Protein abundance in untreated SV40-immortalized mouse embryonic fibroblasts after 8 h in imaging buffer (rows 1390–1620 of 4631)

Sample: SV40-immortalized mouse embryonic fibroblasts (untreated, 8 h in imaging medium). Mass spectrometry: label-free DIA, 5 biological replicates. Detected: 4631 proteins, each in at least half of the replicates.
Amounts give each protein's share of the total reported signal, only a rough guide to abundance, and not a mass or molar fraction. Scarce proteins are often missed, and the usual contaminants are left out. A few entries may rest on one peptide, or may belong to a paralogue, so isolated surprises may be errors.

| gene | accession | protein name | amount (ppm) |
| --- | --- | --- | --- |
| Atp6ap1 | Q9R1Q9 | V-type proton ATPase subunit S1 | 71 |
| Stt3b | Q3TDQ1 | Dolichyl-diphosphooligosaccharide--protein glycosyltransferase subunit STT3B | 71 |
| Elp3 | Q9CZX0 | Elongator complex protein 3 | 71 |
| Tsr1 | Q5SWD9 | Pre-rRNA-processing protein TSR1 homolog | 71 |
| Spr | Q64105 | Sepiapterin reductase | 71 |
| Rpa2 | Q62193 | Replication protein A 32 kDa subunit | 71 |
| Cnpy2 | Q9QXT0 | Protein canopy homolog 2 | 70 |
| Jpt1 | P97825 | Jupiter microtubule associated homolog 1 | 70 |
| Hspa2 | P17156 | Heat shock-related 70 kDa protein 2 | 70 |
| Srsf10 | Q9R0U0 | Serine/arginine-rich splicing factor 10 | 70 |
| P3h1 | Q3V1T4 | Prolyl 3-hydroxylase 1 | 70 |
| Gna11 | P21278 | Guanine nucleotide-binding protein subunit alpha-11 | 70 |
| Scfd1 | Q8BRF7 | Sec1 family domain-containing protein 1 | 70 |
| Xpot | Q9CRT8 | Exportin-T | 70 |
| Nploc4 | P60670 | Nuclear protein localization protein 4 homolog | 70 |
| Slc38a2 | Q8CFE6 | Sodium-coupled neutral amino acid symporter 2 | 70 |
| Rtn3 | Q9ES97 | Reticulon-3 | 70 |
| Ppfibp1 | Q8C8U0 | Liprin-beta-1 | 70 |
| Flot2 | Q60634 | Flotillin-2 | 69 |
| Hm13 | Q9D8V0 | Signal peptide peptidase | 69 |
| Cdc73 | Q8JZM7 | Parafibromin | 69 |
| Lnpep | Q8C129 | Leucyl-cystinyl aminopeptidase | 69 |
| Tomm34 | Q9CYG7 | Mitochondrial import receptor subunit TOM34 | 69 |
| Ftsj3 | Q9DBE9 | pre-rRNA 2'-O-ribose RNA methyltransferase FTSJ3 | 69 |
| Prkar2a | P12367 | cAMP-dependent protein kinase type II-alpha regulatory subunit | 69 |
| Stub1 | Q9WUD1 | E3 ubiquitin-protein ligase CHIP | 69 |
| RtcA | Q9D7H3 | RNA 3'-terminal phosphate cyclase | 69 |
| Ndrg1 | Q62433 | Protein NDRG1 | 69 |
| Arfgap1 | Q9EPJ9 | ADP-ribosylation factor GTPase-activating protein 1 | 69 |
| Atp6v0d1 | P51863 | V-type proton ATPase subunit d 1 | 68 |
| Cox7a2 | P48771 | Cytochrome c oxidase subunit 7A2, mitochondrial | 68 |
| Pak1ip1 | Q9DCE5 | p21-activated protein kinase-interacting protein 1 | 68 |
| Usp24 | B1AY13 | Ubiquitin carboxyl-terminal hydrolase 24 | 68 |
| Slc25a11 | Q9CR62 | Mitochondrial 2-oxoglutarate/malate carrier protein | 68 |
| Spag9 | Q58A65 | C-Jun-amino-terminal kinase-interacting protein 4 | 68 |
| Lsm4 | Q9QXA5 | U6 snRNA-associated Sm-like protein LSm4 | 68 |
| Rragc | Q99K70 | Ras-related GTP-binding protein C | 68 |
| Pdcd5 | P56812 | Programmed cell death protein 5 | 68 |
| Timm44 | O35857 | Mitochondrial import inner membrane translocase subunit TIM44 | 68 |
| Lrba | Q9ESE1 | Lipopolysaccharide-responsive and beige-like anchor protein | 68 |
| Prpf31 | Q8CCF0 | U4/U6 small nuclear ribonucleoprotein Prp31 | 68 |
| Pycr2 | Q922Q4 | Pyrroline-5-carboxylate reductase 2 | 68 |
| Acbd3 | Q8BMP6 | Golgi resident protein GCP60 | 67 |
| Pgrmc2 | Q80UU9 | Membrane-associated progesterone receptor component 2 | 67 |
| Mogs | Q80UM7 | Mannosyl-oligosaccharide glucosidase | 67 |
| Psme2 | P97372 | Proteasome activator complex subunit 2 | 67 |
| Map2k2 | Q63932 | Dual specificity mitogen-activated protein kinase kinase 2 | 67 |
| Cybc1 | Q3TYS2 | Cytochrome b-245 chaperone 1 | 67 |
| Phip | Q8VDD9 | PH-interacting protein | 67 |
| Lrpap1 | P55302 | Alpha-2-macroglobulin receptor-associated protein | 67 |
| Snrpb2 | Q9CQI7 | U2 small nuclear ribonucleoprotein B'' | 67 |
| Macf1 | Q9QXZ0 | Microtubule-actin cross-linking factor 1, isoforms 1/2/3/4 | 67 |
| Gphn | Q8BUV3 | Gephyrin | 67 |
| Sf3a2 | Q62203 | Splicing factor 3A subunit 2 | 67 |
| Ube2d3/Ube2d2 | P61079 | Ubiquitin-conjugating enzyme E2 D3 | 67 |
| Kifc1 | Q9QWT9 | Kinesin-like protein KIFC1 | 66 |
| Ubxn1 | Q922Y1 | UBX domain-containing protein 1 | 66 |
| Ptpa | P58389 | Serine/threonine-protein phosphatase 2A activator | 66 |
| Mrps22 | Q9CXW2 | Small ribosomal subunit protein mS22 | 66 |
| Mesd | Q9ERE7 | LRP chaperone MESD | 66 |
| Dcakd | Q8BHC4 | Dephospho-CoA kinase domain-containing protein | 66 |
| Atp6v1e1 | P50518 | V-type proton ATPase subunit E 1 | 66 |
| Vbp1 | P61759 | Prefoldin subunit 3 | 66 |
| Rprd1b | Q9CSU0 | Regulation of nuclear pre-mRNA domain-containing protein 1B | 66 |
| Brix1 | Q9DCA5 | Ribosome biogenesis protein BRX1 homolog | 66 |
| Sec23ip | Q6NZC7 | SEC23-interacting protein | 66 |
| Atp6ap2 | Q9CYN9 | Renin receptor | 65 |
| Afg3l2 | Q8JZQ2 | Mitochondrial inner membrane m-AAA protease component AFG3L2 | 65 |
| Ercc6l | Q8BHK9 | DNA excision repair protein ERCC-6-like | 65 |
| Chordc1 | Q9D1P4 | Cysteine and histidine-rich domain-containing protein 1 | 65 |
| Pin4 | Q9CWW6 | Peptidyl-prolyl cis-trans isomerase NIMA-interacting 4 | 65 |
| Clip1 | Q922J3 | CAP-Gly domain-containing linker protein 1 | 65 |
| Wbp11 | Q923D5 | WW domain-binding protein 11 | 65 |
| Stag2 | O35638 | Cohesin subunit SA-2 | 65 |
| Cops8 | Q8VBV7 | COP9 signalosome complex subunit 8 | 64 |
| Exosc10 | P56960 | Exosome complex component 10 | 64 |
| Clpx | Q9JHS4 | ATP-dependent clpX-like chaperone, mitochondrial | 64 |
| Gpnmb | Q99P91 | Transmembrane glycoprotein NMB | 64 |
| Pdcd6 | P12815 | Programmed cell death protein 6 | 64 |
| Pmpca | Q9DC61 | Mitochondrial-processing peptidase subunit alpha | 64 |
| Kif2a | P28740 | Kinesin-like protein KIF2A | 64 |
| Xpo7 | Q9EPK7 | Exportin-7 | 64 |
| Slc2a1 | P17809 | Solute carrier family 2, facilitated glucose transporter member 1 | 64 |
| Usp47 | Q8BY87 | Ubiquitin carboxyl-terminal hydrolase 47 | 64 |
| Mpp1 | P70290 | 55 kDa erythrocyte membrane protein | 64 |
| Rbm17 | Q8JZX4 | Splicing factor 45 | 64 |
| Adrm1 | Q9JKV1 | Proteasomal ubiquitin receptor ADRM1 | 64 |
| Ndufv2 | Q9D6J6 | NADH dehydrogenase [ubiquinone] flavoprotein 2, mitochondrial | 64 |
| Ddi2 | A2ADY9 | Protein DDI1 homolog 2 | 64 |
| Nup188 | Q6ZQH8 | Nucleoporin NUP188 | 63 |
| Ptk7 | Q8BKG3 | Inactive tyrosine-protein kinase 7 | 63 |
| Acads | Q07417 | Short-chain specific acyl-CoA dehydrogenase, mitochondrial | 63 |
| Pfdn1 | Q9CWM4 | Prefoldin subunit 1 | 63 |
| Larp4 | Q8BWW4 | La-related protein 4 | 63 |
| Mta3 | Q924K8 | Metastasis-associated protein MTA3 | 63 |
| Ncln | Q8VCM8 | BOS complex subunit NCLN | 63 |
| Eif2b4 | Q61749 | Translation initiation factor eIF2B subunit delta | 63 |
| Itpa | Q9D892 | Inosine triphosphate pyrophosphatase | 63 |
| Flot1 | O08917 | Flotillin-1 | 63 |
| Clint1 | Q99KN9 | Clathrin interactor 1 | 63 |
| Ints7 | Q7TQK1 | Integrator complex subunit 7 | 63 |
| Msto1 | Q2YDW2 | Protein misato homolog 1 | 63 |
| Aip | O08915 | AH receptor-interacting protein | 63 |
| Inf2 | Q0GNC1 | Inverted formin-2 | 63 |
| Gapvd1 | Q6PAR5 | GTPase-activating protein and VPS9 domain-containing protein 1 | 62 |
| Uqcrb | Q9D855 | Cytochrome b-c1 complex subunit 7 | 62 |
| Pmpcb | Q9CXT8 | Mitochondrial-processing peptidase subunit beta | 62 |
| Dhx36 | Q8VHK9 | ATP-dependent DNA/RNA helicase DHX36 | 62 |
| Ndufb6 | Q3UIU2 | NADH dehydrogenase [ubiquinone] 1 beta subcomplex subunit 6 | 62 |
| Pgm2 | Q7TSV4 | Phosphopentomutase | 62 |
| Ppp1r18 | Q8BQ30 | Phostensin | 62 |
| Rer1 | Q9CQU3 | Protein RER1 | 62 |
| Hspg2 | Q05793 | Basement membrane-specific heparan sulfate proteoglycan core protein | 62 |
| Anxa11 | P97384 | Annexin A11 | 62 |
| Arfgap2 | Q99K28 | ADP-ribosylation factor GTPase-activating protein 2 | 62 |
| Pola2 | P33611 | DNA polymerase alpha subunit B | 62 |
| Srrm1 | Q52KI8 | Serine/arginine repetitive matrix protein 1 | 62 |
| Idi1 | P58044 | Isopentenyl-diphosphate Delta-isomerase 1 | 62 |
| Cpsf2 | O35218 | Cleavage and polyadenylation specificity factor subunit 2 | 61 |
| Nup62 | Q63850 | Nuclear pore glycoprotein p62 | 61 |
| Dpysl4 | O35098 | Dihydropyrimidinase-related protein 4 | 61 |
| Utp20 | Q5XG71 | Small subunit processome component 20 homolog | 61 |
| Ndc1 | Q8VCB1 | Nucleoporin NDC1 | 61 |
| Rae1 | Q8C570 | mRNA export factor | 61 |
| Sh3kbp1 | Q8R550 | SH3 domain-containing kinase-binding protein 1 | 61 |
| Cks1b | P61025 | Cyclin-dependent kinases regulatory subunit 1 | 61 |
| Sin3a | Q60520 | Paired amphipathic helix protein Sin3a | 61 |
| Utp4 | Q8R2N2 | U3 small nucleolar RNA-associated protein 4 homolog | 61 |
| Pfdn5 | Q9WU28 | Prefoldin subunit 5 | 61 |
| Nufip2 | Q5F2E7 | FMR1-interacting protein NUFIP2 | 61 |
| Picalm | Q7M6Y3 | Phosphatidylinositol-binding clathrin assembly protein | 61 |
| Gmds | Q8K0C9 | GDP-mannose 4,6 dehydratase | 61 |
| Suclg1 | Q9WUM5 | Succinate--CoA ligase [ADP/GDP-forming] subunit alpha, mitochondrial | 61 |
| Rab21 | P35282 | Ras-related protein Rab-21 | 61 |
| Scyl1 | Q9EQC5 | N-terminal kinase-like protein | 60 |
| Sbds | P70122 | Ribosome maturation protein SBDS | 60 |
| Acsl4 | Q9QUJ7 | Long-chain-fatty-acid--CoA ligase 4 | 60 |
| Kif15 | Q6P9L6 | Kinesin-like protein KIF15 | 60 |
| Qki | Q9QYS9 | KH domain-containing RNA-binding protein QKI | 60 |
| Abcd3 | P55096 | ATP-binding cassette sub-family D member 3 | 60 |
| Srsf9 | Q9D0B0 | Serine/arginine-rich splicing factor 9 | 60 |
| Carhsp1 | Q9CR86 | Calcium-regulated heat stable protein 1 | 60 |
| Pfkp | Q9WUA3 | ATP-dependent 6-phosphofructokinase, platelet type | 60 |
| Ap3d1 | O54774 | AP-3 complex subunit delta-1 | 60 |
| Prpsap1 | Q9D0M1 | Phosphoribosyl pyrophosphate synthase-associated protein 1 | 59 |
| Vps26b | Q8C0E2 | Vacuolar protein sorting-associated protein 26B | 59 |
| Plpbp | Q9Z2Y8 | Pyridoxal phosphate homeostasis protein | 59 |
| Pde12 | Q3TIU4 | 2',5'-phosphodiesterase 12 | 59 |
| Sec13 | Q9D1M0 | Protein SEC13 homolog | 59 |
| Pwp2 | Q8BU03 | Periodic tryptophan protein 2 homolog | 59 |
| Plbd2 | Q3TCN2 | Putative phospholipase B-like 2 | 59 |
| Nob1 | Q8BW10 | RNA-binding protein NOB1 | 59 |
| Ubxn7 | Q6P5G6 | UBX domain-containing protein 7 | 59 |
| Dnajc9 | Q91WN1 | DnaJ homolog subfamily C member 9 | 59 |
| Srpra | Q9DBG7 | Signal recognition particle receptor subunit alpha | 59 |
| Cand2 | Q6ZQ73 | Cullin-associated NEDD8-dissociated protein 2 | 59 |
| Mydgf | Q9CPT4 | Myeloid-derived growth factor | 59 |
| Parva | Q9EPC1 | Alpha-parvin | 59 |
| Sptlc1 | O35704 | Serine palmitoyltransferase 1 | 59 |
| Tnpo3 | Q6P2B1 | Transportin-3 | 58 |
| Crk | Q64010 | Adapter molecule crk | 58 |
| Nhp2 | Q9CRB2 | H/ACA ribonucleoprotein complex subunit 2 | 58 |
| Atp6v1c1 | Q9Z1G3 | V-type proton ATPase subunit C 1 | 58 |
| Gtpbp1 | O08582 | GTP-binding protein 1 | 58 |
| Samm50 | Q8BGH2 | Sorting and assembly machinery component 50 homolog | 58 |
| Slc7a5 | Q9Z127 | Large neutral amino acids transporter small subunit 1 | 58 |
| Atp5mk | Q78IK2 | ATP synthase F(0) complex subunit k, mitochondrial | 58 |
| Tyms | P07607 | Thymidylate synthase | 58 |
| Ap3m1 | Q9JKC8 | AP-3 complex subunit mu-1 | 57 |
| Magi2 | Q9WVQ1 | Membrane-associated guanylate kinase, WW and PDZ domain-containing protein 2 | 57 |
| Fam98a | Q3TJZ6 | Protein FAM98A | 57 |
| Ifrd1 | P19182 | Interferon-related developmental regulator 1 | 57 |
| Rexo2 | Q9D8S4 | Oligoribonuclease, mitochondrial | 57 |
| Tmco1 | Q921L3 | Calcium load-activated calcium channel | 57 |
| Nras | P08556 | GTPase NRas | 57 |
| Cdh2 | P15116 | Cadherin-2 | 57 |
| Tmed5 | Q9CXE7 | Transmembrane emp24 domain-containing protein 5 | 57 |
| Ppa2 | Q91VM9 | Inorganic pyrophosphatase 2, mitochondrial | 57 |
| Zc3h18 | Q0P678 | Zinc finger CCCH domain-containing protein 18 | 57 |
| Grb2 | Q60631 | Growth factor receptor-bound protein 2 | 57 |
| Tpbg | Q9Z0L0 | Trophoblast glycoprotein | 57 |
| Hpcal1 | P62748 | Hippocalcin-like protein 1 | 56 |
| Pura | P42669 | Transcriptional activator protein Pur-alpha | 56 |
| Acaa2 | Q8BWT1 | 3-ketoacyl-CoA thiolase, mitochondrial | 56 |
| Rasa3 | Q60790 | Ras GTPase-activating protein 3 | 56 |
| Ppil1 | Q9D0W5 | Peptidyl-prolyl cis-trans isomerase-like 1 | 56 |
| Znf326 | O88291 | DBIRD complex subunit ZNF326 | 56 |
| Aaas | P58742 | Aladin | 56 |
| Pex14 | Q9R0A0 | Peroxisomal membrane protein PEX14 | 56 |
| Apeh | Q8R146 | Acylamino-acid-releasing enzyme | 56 |
| Stx4 | P70452 | Syntaxin-4 | 56 |
| Pfn2 | Q9JJV2 | Profilin-2 | 56 |
| Gatad2b | Q8VHR5 | Transcriptional repressor p66-beta | 56 |
| Nxn | P97346 | Nucleoredoxin | 56 |
| Prkar2b | P31324 | cAMP-dependent protein kinase type II-beta regulatory subunit | 56 |
| Cnot11 | Q9CWN7 | CCR4-NOT transcription complex subunit 11 | 56 |
| Ppp3ca | P63328 | Protein phosphatase 3 catalytic subunit alpha | 56 |
| Adpgk | Q8VDL4 | ADP-dependent glucokinase | 56 |
| Ecm1 | Q61508 | Extracellular matrix protein 1 | 55 |
| Ythdf3 | Q8BYK6 | YTH domain-containing family protein 3 | 55 |
| Eps15l1 | Q60902 | Epidermal growth factor receptor substrate 15-like 1 | 55 |
| Ppic | P30412 | Peptidyl-prolyl cis-trans isomerase C | 55 |
| Lnpk | Q7TQ95 | Endoplasmic reticulum junction formation protein lunapark | 55 |
| Rock2 | P70336 | Rho-associated protein kinase 2 | 55 |
| Lclat1 | Q3UN02 | Lysocardiolipin acyltransferase 1 | 55 |
| Rpf2 | Q9JJ80 | Ribosome production factor 2 homolog | 55 |
| Grwd1 | Q810D6 | Glutamate-rich WD repeat-containing protein 1 | 55 |
| Dnm1 | P39053 | Dynamin-1 | 55 |
| Ddx47 | Q9CWX9 | Probable ATP-dependent RNA helicase DDX47 | 55 |
| Usp39 | Q3TIX9 | Ubiquitin carboxyl-terminal hydrolase 39 | 55 |
| Lsm3 | P62311 | U6 snRNA-associated Sm-like protein LSm3 | 55 |
| Snx6 | Q6P8X1 | Sorting nexin-6 | 55 |
| Rap1b | Q99JI6 | Ras-related protein Rap-1b | 55 |
| Golga2 | Q921M4 | Golgin subfamily A member 2 | 55 |
| Mrps34 | Q9JIK9 | Small ribosomal subunit protein mS34 | 54 |
| Cers2 | Q924Z4 | Ceramide synthase 2 | 54 |
| Map2k1 | P31938 | Dual specificity mitogen-activated protein kinase kinase 1 | 54 |
| Acot2 | Q9QYR9 | Acyl-coenzyme A thioesterase 2, mitochondrial | 54 |
| Ptrh2 | Q8R2Y8 | Peptidyl-tRNA hydrolase 2, mitochondrial | 54 |
| Wdhd1 | P59328 | WD repeat and HMG-box DNA-binding protein 1 | 54 |
| Hand2 | Q61039 | Heart- and neural crest derivatives-expressed protein 2 | 54 |
| Osbp | Q3B7Z2 | Oxysterol-binding protein 1 | 54 |
| Ebna1bp2 | Q9D903 | Probable rRNA-processing protein EBP2 | 54 |
| Atp6v1h | Q8BVE3 | V-type proton ATPase subunit H | 54 |
| Gnas | P63094 | Guanine nucleotide-binding protein G(s) subunit alpha isoforms short | 54 |
| Cyp20a1 | Q8BKE6 | Cytochrome P450 20A1 | 54 |
| Gimap5 | Q8BWF2 | GTPase IMAP family member 5 | 54 |
| Rela | Q04207 | Transcription factor p65 | 54 |
| Eif2b2 | Q99LD9 | Translation initiation factor eIF2B subunit beta | 54 |
| Cisd1 | Q91WS0 | CDGSH iron-sulfur domain-containing protein 1 | 54 |
| Ppp1cb | P62141 | Serine/threonine-protein phosphatase PP1-beta catalytic subunit | 54 |